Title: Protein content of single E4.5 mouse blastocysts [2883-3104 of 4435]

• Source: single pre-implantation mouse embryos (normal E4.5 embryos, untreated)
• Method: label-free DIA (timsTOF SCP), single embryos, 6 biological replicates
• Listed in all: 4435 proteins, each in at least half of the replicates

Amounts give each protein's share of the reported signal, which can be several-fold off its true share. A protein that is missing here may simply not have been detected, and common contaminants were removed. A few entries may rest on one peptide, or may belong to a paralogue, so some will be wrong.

rank,gene,abundance (ppm),seen_in
2883,N4bp2,34,5/6
2884,Pwwp4a,34,3/6
2885,Znf143,34,6/6
2886,Mrps2,34,6/6
2887,Arhgap21,34,5/6
2888,Mettl13,34,5/6
2889,Myof,34,6/6
2890,Slc7a6os,34,6/6
2891,Senp1,34,5/6
2892,Akt1,34,6/6
2893,Tia1,34,6/6
2894,Gtpbp4,34,5/6
2895,Setd1a,34,5/6
2896,Hsdl2,34,6/6
2897,Rraga,34,6/6
2898,Preb,34,6/6
2899,Cwc27,34,5/6
2900,Galnt14,34,4/6
2901,Carnmt1,34,5/6
2902,Rnaset2a/Rnaset2b,34,5/6
2903,Nkiras2,34,6/6
2904,Osbpl3,34,5/6
2905,Htr2a,34,6/6
2906,Frmd8,34,6/6
2907,Hypk,34,6/6
2908,Adam10,34,4/6
2909,Ncor1,34,6/6
2910,Kyat3,34,5/6
2911,Acadsb,33,6/6
2912,Csnk1e,33,6/6
2913,Naa11,33,6/6
2914,Nit1,33,6/6
2915,Serpinb1a,33,5/6
2916,Tgoln1/Tgoln2,33,6/6
2917,Skic2,33,6/6
2918,Aqr,33,5/6
2919,Syap1,33,6/6
2920,Ntpcr,33,6/6
2921,Prkcg,33,6/6
2922,Cert1,33,6/6
2923,Mettl3,33,6/6
2924,Bag3,33,6/6
2925,Q9D937,33,5/6
2926,Pitpna,33,6/6
2927,Sfswap,33,6/6
2928,Map1lc3b,33,6/6
2929,Rbm47,33,6/6
2930,Naa40,33,5/6
2931,Plod1,33,5/6
2932,Farp1,33,5/6
2933,Tfrc,33,5/6
2934,Gipc1,33,6/6
2935,Sgf29,33,6/6
2936,Rpf2,33,5/6
2937,Orc2,33,6/6
2938,Ints1,33,5/6
2939,Mkrn2,33,6/6
2940,Lsm4,33,6/6
2941,Tes,33,6/6
2942,Ppl,33,6/6
2943,Kras,33,6/6
2944,Tfe3,33,5/6
2945,Haus5,33,5/6
2946,Tex10,33,5/6
2947,Emc1,33,6/6
2948,Man2b1,33,5/6
2949,Timm17b,33,4/6
2950,Nadk,33,6/6
2951,Lrrc58,33,6/6
2952,Nlrx1,33,6/6
2953,Acot7,33,6/6
2954,Gm55359,32,5/6
2955,Dido1,32,5/6
2956,Pik3r4,32,6/6
2957,Tprkb,32,6/6
2958,Chp1,32,6/6
2959,Pkig,32,6/6
2960,Gcc2,32,6/6
2961,Vim,32,5/6
2962,Uqcc2,32,5/6
2963,Nfrkb,32,6/6
2964,Golga3,32,6/6
2965,Wbp4,32,6/6
2966,Abhd12,32,5/6
2967,Tpx2,32,5/6
2968,Camk2d,32,5/6
2969,Akr1e2,32,6/6
2970,Sec24b,32,5/6
2971,Mrpl28,32,6/6
2972,Plekha1,32,4/6
2973,Babam2,32,6/6
2974,Rsf1,32,5/6
2975,Nubpl,32,6/6
2976,Gtf2i,32,6/6
2977,Tmppe,32,6/6
2978,Inf2,32,6/6
2979,Micos13,32,5/6
2980,Pogz,32,5/6
2981,Ythdc1,32,5/6
2982,Ube4a,32,6/6
2983,Pcm1,32,6/6
2984,Acp5,32,6/6
2985,Fam98b,32,6/6
2986,Brd2,32,5/6
2987,Kmt2b,32,5/6
2988,Pwp2,32,5/6
2989,Trim36,32,6/6
2990,Dppa4,32,5/6
2991,Ndufaf3,32,5/6
2992,Dnmt1,32,6/6
2993,Map7d1,32,6/6
2994,Tst,32,6/6
2995,Sap130,32,4/6
2996,Eif2d,32,5/6
2997,Shroom2,32,6/6
2998,Mylk,32,3/6
2999,Nherf4,32,6/6
3000,Ring1,32,5/6
3001,Arhgef16,32,6/6
3002,Ezh2,32,5/6
3003,Supv3l1,32,5/6
3004,Ctr9,31,5/6
3005,Rmdn1,31,6/6
3006,Ap3s1,31,5/6
3007,Yars2,31,6/6
3008,Eps8,31,5/6
3009,Gk,31,6/6
3010,Cbl,31,6/6
3011,Polr1f,31,5/6
3012,Yrdc,31,6/6
3013,Rnf40,31,6/6
3014,Etv3,31,6/6
3015,Dhx36,31,6/6
3016,Arhgap12,31,5/6
3017,Q9CRC3,31,6/6
3018,Llgl1,31,6/6
3019,Iscu,31,5/6
3020,Ptk6,31,6/6
3021,Prcp,31,5/6
3022,Psme2,31,6/6
3023,Stat3,31,6/6
3024,Top2a,31,5/6
3025,Lsg1,31,5/6
3026,Gpalpp1,31,6/6
3027,Ncstn,31,4/6
3028,Tesc,31,6/6
3029,Pop1,31,5/6
3030,Abt1,31,5/6
3031,D6Ertd527e,31,4/6
3032,Fam98c,31,5/6
3033,Srpk2,31,3/6
3034,Sf3a2,31,6/6
3035,Atp2a2,31,6/6
3036,Trim25,31,6/6
3037,Pmf1,31,6/6
3038,Nol7,31,5/6
3039,Plxnb2,31,5/6
3040,Aimp2,31,6/6
3041,Cdc123,31,6/6
3042,Eif4ebp2,31,6/6
3043,Kdm2a,31,5/6
3044,Katna1,31,5/6
3045,Hook2,31,6/6
3046,Mlec,31,5/6
3047,Araf,30,6/6
3048,Ap1g1,30,6/6
3049,Tor1aip1,30,5/6
3050,Spint2,30,5/6
3051,Cc2d1a,30,6/6
3052,Chtf18,30,5/6
3053,Eif4ebp1,30,6/6
3054,Prcc,30,6/6
3055,Flot1,30,5/6
3056,Ubl7,30,6/6
3057,Wdr70,30,6/6
3058,Rbbp5,30,6/6
3059,Pmvk,30,6/6
3060,Naa25,30,6/6
3061,Efnb2,30,5/6
3062,Synj2bp,30,5/6
3063,Brk1,30,6/6
3064,Ahsa2,30,6/6
3065,Glrx5,30,6/6
3066,Grhl1,30,5/6
3067,Rbm22,30,6/6
3068,RtcA,30,6/6
3069,Elk3,30,4/6
3070,Tbc1d23,30,6/6
3071,Coq6,30,4/6
3072,Ppcs,30,6/6
3073,Cobll1,30,5/6
3074,Appl1,30,6/6
3075,Afg3l1,30,5/6
3076,Zbtb8os,30,6/6
3077,Smc6,30,5/6
3078,Cebpa,30,4/6
3079,Trip13,30,6/6
3080,Mrps31,30,6/6
3081,Sap18,30,5/6
3082,Ndufs7,30,5/6
3083,Noc4l,30,5/6
3084,Fra10ac1,30,5/6
3085,2310061I04Rik,30,6/6
3086,Clptm1,30,6/6
3087,Triobp,30,5/6
3088,Eif2ak3,30,5/6
3089,Gemin6,30,6/6
3090,Spint1,29,5/6
3091,Irgq,29,5/6
3092,Diaph3,29,5/6
3093,Wapl,29,5/6
3094,Itpk1,29,5/6
3095,Mtif2,29,6/6
3096,Cbfb,29,6/6
3097,Nudt3,29,5/6
3098,Pmm1,29,5/6
3099,Taok1,29,5/6
3100,Sdf2,29,5/6
3101,Atad2b,29,5/6
3102,Nanp,29,6/6
3103,Rdh11,29,6/6
3104,Elf3,29,6/6